== DNAJA3 (DnaJ heat shock protein family (Hsp40) member A3), Macaca fascicularis ==

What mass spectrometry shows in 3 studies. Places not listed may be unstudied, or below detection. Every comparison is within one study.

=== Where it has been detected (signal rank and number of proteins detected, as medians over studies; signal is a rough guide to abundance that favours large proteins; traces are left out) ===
  sperm  rank 850 of 1500 (1 study)
  liver  rank 2000 of 4300 (1 study)

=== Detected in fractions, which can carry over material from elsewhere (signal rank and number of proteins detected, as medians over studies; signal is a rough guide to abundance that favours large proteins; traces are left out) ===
  cerebral cortex, synaptosomes  rank 560 of 7900 (1 study)